Proximity proteome of tristetraprolin (TTP) compared with a GFP control in human HEK293 cells

Tristetraprolin (TTP, encoded by ZFP36) is an RNA-binding protein that recognises AU-rich elements in the 3' untranslated regions of inflammatory mRNAs and promotes their degradation. It is usually thought to find these targets in the cytoplasm, but this study reports that the cytoplasmic decay assembly is licensed in the nucleus by TTP binding to pre-mRNA, and that cytoplasmic mRNA is not a de novo TTP target. Here TTP fused to the engineered peroxidase APEX2 was expressed from a doxycycline-inducible construct in HEK293 cells. A brief activation of APEX2 biotinylates proteins within roughly 20 nanometres of the fusion, and these proteins were captured on streptavidin beads. A GFP-APEX2 fusion served as the background control for proteins labelled nonspecifically.

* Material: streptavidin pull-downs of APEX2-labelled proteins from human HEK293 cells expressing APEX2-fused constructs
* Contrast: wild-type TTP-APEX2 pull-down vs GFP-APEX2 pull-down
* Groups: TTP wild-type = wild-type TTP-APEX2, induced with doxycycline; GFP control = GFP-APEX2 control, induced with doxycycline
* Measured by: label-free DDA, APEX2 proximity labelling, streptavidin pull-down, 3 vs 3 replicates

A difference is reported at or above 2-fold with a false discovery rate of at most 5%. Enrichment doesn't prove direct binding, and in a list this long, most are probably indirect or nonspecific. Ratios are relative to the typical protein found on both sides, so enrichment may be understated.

Of 3447 proteins tested, 107 were enriched.

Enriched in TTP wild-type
* CNOT3	9.2x, 3/3 agree
* MID1	7.4x, 3/3 agree
* GIGYF1	7.4x, 3/3 agree
* LSM14A	6.7x, 3/3 agree
* MSI1	6.2x, 3/3 agree
* DCP1A	6.1x, 3/3 agree
* RBMS1	5.8x, 3/3 agree
* IGF2BP2	5.7x, 3/3 agree
* CNOT2	5.5x, 3/3 agree
* EIF4ENIF1	5.3x, 3/3 agree
* LSM14B	5.2x, 3/3 agree
* MSI2	5.2x, 3/3 agree
* PATL1	5.1x, 3/3 agree
* XRN1	5x, 3/3 agree
* PUM2	4.9x, 3/3 agree
* CNOT7	4.7x, 3/3 agree
* DCP1B	4.7x, 3/3 agree
* DCP2	4.6x, 3/3 agree
* TNRC6A	4.4x, 3/3 agree
* MEX3A	4.2x, 3/3 agree
* DZIP3	4.2x, 3/3 agree
* EDC3	4x, 3/3 agree
* MARF1	4x, 3/3 agree
* AGO2	3.9x, 3/3 agree
* PUM1	3.7x, 3/3 agree
* CRYBG3	3.7x, 3/3 agree
* TRMT10C	3.7x, 3/3 agree
* FUBP3	3.6x, 3/3 agree
* MTCL1	3.6x, 3/3 agree
* RC3H1	3.5x, 3/3 agree
* CNOT4	3.5x, 3/3 agree
* CNOT1	3.5x, 3/3 agree
* ISYNA1	3.5x, 3/3 agree
* TNRC6B	3.4x, 3/3 agree
* CNOT9	3.4x, 3/3 agree
* TIAL1	3.4x, 3/3 agree
* GSTK1	3.4x, 2/2 agree
* EDC4	3.3x, 3/3 agree
* MCRIP2	3.3x, 3/3 agree
* MEX3B	3.3x, 3/3 agree
* GIGYF2	3.3x, 3/3 agree
* NUFIP2	3.2x, 3/3 agree
* YTHDF3	3.2x, 3/3 agree
* MOV10	3.2x, 3/3 agree
* CNOT10	3.1x, 3/3 agree
* TIA1	3.1x, 3/3 agree
* UBAP2	3.1x, 3/3 agree
* ASMTL	3.1x, 3/3 agree
* DDX6	3.1x, 3/3 agree
* PPP1R13L	3.1x, 2/2 agree
* CNOT11	3.1x, 3/3 agree
* GPBP1	3x, 3/3 agree
* CNOT8	2.9x, 3/3 agree
* R3HDM2	2.9x, 3/3 agree
* FNDC3B	2.9x, 3/3 agree
* SMAD5	2.9x, 3/3 agree
* HELZ	2.9x, 3/3 agree
* SMG7	2.8x, 3/3 agree
* AGO1	2.7x, 3/3 agree
* DUSP9	2.7x, 3/3 agree
* YTHDF2	2.7x, 3/3 agree
* SPOUT1	2.7x, 2/2 agree
* ACTL6A	2.6x, 3/3 agree
* YTHDF1	2.6x, 3/3 agree
* IGF2BP3	2.6x, 3/3 agree
* AFG2B	2.6x, 3/3 agree
* EIF4A2	2.6x, 3/3 agree
* PTBP3	2.6x, 3/3 agree
* COTL1	2.5x, 3/3 agree
* R3HDM1	2.5x, 3/3 agree
* BORA	2.5x, 3/3 agree
* ATXN2	2.5x, 3/3 agree
* GTPBP4	2.5x, 3/3 agree
* UBAP2L	2.4x, 3/3 agree
* CEP85	2.4x, 3/3 agree
* RC3H2	2.4x, 3/3 agree
* TBKBP1	2.4x, 3/3 agree
* GEMIN8	2.4x, 3/3 agree
* FXR1	2.4x, 3/3 agree
* AHR	2.3x, 3/3 agree
* CEP72	2.3x, 3/3 agree
* PAN2	2.3x, 3/3 agree
* GEMIN6	2.2x, 3/3 agree
* TNRC6C	2.2x, 3/3 agree
* IGF2BP1	2.2x, 3/3 agree
* CASC3	2.2x, 3/3 agree
* HSDL2	2.2x, 3/3 agree
* OBI1	2.2x, 3/3 agree
* MPDZ	2.2x, 3/3 agree
* SPAG5	2.2x, 3/3 agree
* ATXN2L	2.1x, 3/3 agree
* PABPC4	2.1x, 3/3 agree
* SPG11	2.1x, 3/3 agree
* SMG5	2.1x, 3/3 agree
* GRSF1	2x, 3/3 agree
* HCCS	2x, 3/3 agree
* PABPC1	2x, 3/3 agree
* GMDS	2x, 3/3 agree
* PAN3	2x, 3/3 agree
* TNKS1BP1	2x, 3/3 agree
* CLUH	2x, 3/3 agree
* PDZRN3	2x, 3/3 agree
* DSP	2x, 3/3 agree
* RNF213	2x, 3/3 agree
* BABAM2	2x, 3/3 agree
* MTUS1	2x, 3/3 agree
* NEPRO	2x, 3/3 agree

Proteins enriched near TTP are dominated by the cytoplasmic mRNA decay machinery: CCR4-NOT deadenylase subunits (CNOT2, CNOT3, CNOT7, CNOT8), decapping factors (DCP1A, DCP1B, DCP2, EDC3), the 5'-3' exonuclease XRN1, and P-body and translational-repression proteins such as PATL1, LSM14A/B, EIF4ENIF1 and GIGYF1/2. Other RNA-binding regulators, including Pumilio, Musashi and IGF2BP proteins, AGO2 and TNRC6A, are also enriched. Proximity labelling marks close neighbours, not necessarily direct binding partners.